Polar lipids of mouse primary cortical neurons cultured without astrocyte-conditioned medium (negative-mode LC-MRM)

Cortical neurons were taken from embryonic day 17 C57BL/6 mouse embryos and grown for seven days in standard Neurobasal medium with B27 supplement and no astrocyte-conditioned medium. They serve as the baseline in a study of how medium from APOE3 or APOE4 astrocytes reshapes neuronal lipids. Lipids were extracted with MTBE/methanol and measured by targeted multiple-reaction monitoring, which covers phospholipids, lysophospholipids, BMP, NAPE, gangliosides and sulfatides in this mode.

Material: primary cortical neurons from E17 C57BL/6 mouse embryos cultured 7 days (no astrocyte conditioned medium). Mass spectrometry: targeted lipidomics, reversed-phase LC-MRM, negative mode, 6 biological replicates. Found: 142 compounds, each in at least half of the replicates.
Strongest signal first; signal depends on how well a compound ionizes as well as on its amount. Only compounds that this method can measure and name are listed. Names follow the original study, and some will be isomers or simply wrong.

PE 38:4
PE P-40:6
PE 38:0
PE P-38:6
PE 36:0
PE P-38:4
PI 38:4
PE 34:1
PS 40:6
PE P-38:5
PE 38:5
PE 40:6
PE 36:1
PE P-40:4
PS 40:5
PE 36:4
PE P-36:4
PE P-40:5
PS 40:4
PE 40:5
PE 38:3
PS 38:4
PE 38:6
PE 38:1
PE 40:4
PE 36:2
PE P-34:1
PI 38:5
PE 34:0
PE O-40:7
PE P-38:3
PE 36:3
PI 36:4
PE 34:2
PE P-34:0
PS 36:1
PI 38:3
PE P-32:0
PS 38:3
PE 40:7
PE 32:0
PE 32:1
PS 34:1
PE P-36:3
BMP 36:2
PS 34:0
PE P-36:1
PE P-36:2
PE P-34:2
PE 38:2
PS 42:6
PA 38:4
PS 42:5
PS 36:2
BMP 40:7
PS 38:5
PI 38:6
PA 40:6
PI 36:3
PS 32:0
PA 32:0
PE P-36:0
LPS 18:0
PA 34:1
PS 38:2
PS 36:3
PS 36:0
PE O-38:0
PS 40:7
PS 36:4
PS 38:6
PA 36:1
PE P-32:1 — found in 5 of 6
PI 40:4
PI 40:5
GM3 18:0;O2/18:1 — found in 4 of 6
PA 34:0
PI 40:6
PI 34:1
PG 34:1
BMP 32:1
PS 34:2
PS 42:7
PI 38:2
LPE 18:0
PI 40:7
GM3 18:0;O2/16:1 — found in 4 of 6
PA 30:0
PA 38:3
PA 32:1
PI 36:2 — found in 5 of 6
PI 34:2 — found in 5 of 6
PS 32:1
BMP 36:1
BMP 38:3
BMP 34:1
PS 38:1
PI 32:1 — found in 5 of 6
SHexCer 18:0;O2/18:1
SHexCer 18:1;O2/18:0
NSer 16:0
PG 38:4
SHexCer 18:0;O2/16:1
SHexCer 18:1;O2/16:0
LPS 18:1
PG 36:2
PI 36:1 — found in 5 of 6
GM3 18:0;O2/20:1 — found in 4 of 6
LPI 18:0
LPS 16:0
NAPE O-18:1_20:4_20:4
SHexCer 18:0;O2/24:1
NAPE 18:1_18:1_20:4
SHexCer 18:1;O2/24:0
BMP 38:2
PG 36:4
SHexCer 18:1;O2/24:1
NAPE 18:0_18:1_20:4
LPS 20:4
PG 34:0
NAPE O-18:1_18:1_20:4
NAPE 16:0_18:0_20:4
PG 36:1
PG 32:1
PG 34:2
SHexCer 18:0;O2/22:1
NAPE 18:0_20:4_20:4
SHexCer 18:1;O2/22:0
PG 16:0_38:5
NAPE O-18:0_20:4_20:4
PG 16:0_36:4
LPI 20:4
NAPE O-18:0_22:4_20:4
PG 30:0
NAPE O-18:0_18:1_20:4
PG 36:3
LPI 16:0
PG 16:0_38:4
LPI 18:1 — found in 4 of 6
NAPE O-16:0_18:0_20:4
NAPE O-18:0_22:6_20:4
LPI 20:3 — found in 3 of 6

Phosphatidylethanolamines lead the list, with arachidonoyl PE 38:4 first and several docosahexaenoyl and arachidonoyl plasmalogens (PE P-40:6, PE P-38:6, PE P-38:4) close behind, as expected for neural membranes. PI 38:4 and PS 40:6 are the leading species of their classes. Signal responses differ between lipid classes in targeted MRM, so comparisons across classes are only approximate.